== PACS1 Phosphofurin acidic cluster sorting protein 1, Chlorocebus sabaeus ==

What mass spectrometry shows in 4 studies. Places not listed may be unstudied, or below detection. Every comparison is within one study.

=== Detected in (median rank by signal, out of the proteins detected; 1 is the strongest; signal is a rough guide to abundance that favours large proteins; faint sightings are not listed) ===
COS-7 cells	no. 1500 of 7900 (1 study)
Vero E6 cells (Chlorocebus sabaeus with Severe acute respiratory syndrome coronavirus 2)	no. 1700 of 4400 (3 studies, 1300 to 3500)
Vero E6 cells	no. 2700 of 5100 (2 studies, 1600 to 3700)